== Stx8, Syntaxin-8, Rattus norvegicus [Q9Z2Q7] ==

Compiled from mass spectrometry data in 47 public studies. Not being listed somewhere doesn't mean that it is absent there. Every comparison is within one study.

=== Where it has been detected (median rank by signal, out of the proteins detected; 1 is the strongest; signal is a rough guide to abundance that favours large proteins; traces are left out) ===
INS-1 cells: rank 1200 of 5000 (1 study)
NR8383 macrophages: rank 670 of 1300 (1 study)
NR8383 cells: rank 1300 of 3600 (2 studies, 830 to 1700)
cardiomyocytes: rank 1500 of 4000 (1 study)
INS-1E cells: rank 2500 of 10000 (1 study)
spinal cord: rank 1700 of 4900 (3 studies, 1400 to 2500)
kidney tubules: rank 2000 of 5900 (1 study)
biotube graft: rank 1100 of 1600 (1 study)
brain: rank 2100 of 6100 (2 studies, 1800 to 2400)
kidney: rank 2400 of 7300 (3 studies, 1500 to 3400)
glomerulus: rank 2200 of 6200 (1 study)
cultured neuronal cells: rank 2300 of 6300 (1 study)
spleen: rank 1500 of 2600 (1 study)
INS-1 832/13 cells: rank 1700 of 3200 (1 study)
hippocampus: rank 2500 of 6800 (4 studies, 2300 to 3000)
PC12 cells: rank 1900 of 3600 (1 study)
oligodendrocyte precursor cells: rank 1900 of 3400 (1 study)
cerebellum molecular layer: rank 2400 of 5100 (1 study)
lung: rank 2900 of 7600 (2 studies, 2300 to 3400)
bone marrow mesenchymal stromal cells: rank 2800 of 7300 (1 study)
cerebellar white matter: rank 2400 of 4900 (1 study)
liver: rank 2400 of 4800 (2 studies, 950 to 3900)
lateral septum: rank 2200 of 3800 (1 study)
cerebral cortex: rank 2300 of 3900 (1 study)
spermatocytes: rank 2500 of 4300 (1 study)
heart: rank 2600 of 4600 (5 studies, 530 to 3900)
cortical neurons: rank 2600 of 4700 (1 study)
right atrium: rank 2900 of 5700 (1 study)
atrial cardiomyocytes: rank 2600 of 4400 (1 study)
Sertoli cells: rank 2600 of 4400 (1 study)
left atrium: rank 3000 of 5600 (1 study)
spermatids: rank 2700 of 4200 (1 study)
frontal cortex: rank 3100 of 5800 (2 studies, 2400 to 3900)
left ventricle: rank 3100 of 5400 (1 study)
submandibular gland: rank 2900 of 4700 (1 study)
trigeminal ganglion: rank 3000 of 4800 (1 study)
right ventricle: rank 3200 of 5300 (1 study)
primitive heart tube: rank 4000 of 7100 (1 study)
heart primordium: rank 4100 of 7200 (1 study)
neurointermediate lobe of pituitary: rank 4400 of 7400 (2 studies)

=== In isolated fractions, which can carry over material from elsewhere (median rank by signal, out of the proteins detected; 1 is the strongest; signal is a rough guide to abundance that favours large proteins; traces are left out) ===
L6 myoblasts, membranes: rank 1200 of 6200 (1 study)
INS-1E cells, membranes: rank 1700 of 9300 (1 study)
INS-1E cells, nucleus: rank 2400 of 9300 (1 study)

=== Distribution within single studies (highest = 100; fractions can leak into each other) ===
fractions of INS-1E cells: membranes 100, whole 62, nucleus 60, cytoplasm 11

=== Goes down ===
angiotumoroid (tumor cells plus microvascular fragments) vs microvascular fragment spheroid, in angiotumoroids of primary rat breast tumor cells co-cultured with adipose-derived microvascular fragments in low-attachment culture vs spheroids of rat adipose-derived microvascular fragments grown in low-attachment culture: 1.6-fold (n=4)

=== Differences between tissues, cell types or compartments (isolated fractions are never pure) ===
cytoplasm vs total lysate, in Rattus norvegicus INS-1E cells: 7-fold lower (n=3)

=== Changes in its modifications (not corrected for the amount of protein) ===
S102 phosphorylation (Q9Z2Q7): DNP vs untreated, in differentiated rat L6 myotubes: 5.8-fold higher (n=4)
S102 phosphorylation (Q9Z2Q7): aripiprazole vs untreated, in differentiated rat L6 myotubes: 7-fold higher (n=4)
S102 phosphorylation (Q9Z2Q7): AICAR and A-769662 vs untreated, in differentiated rat L6 myotubes: 3-fold higher (n=3)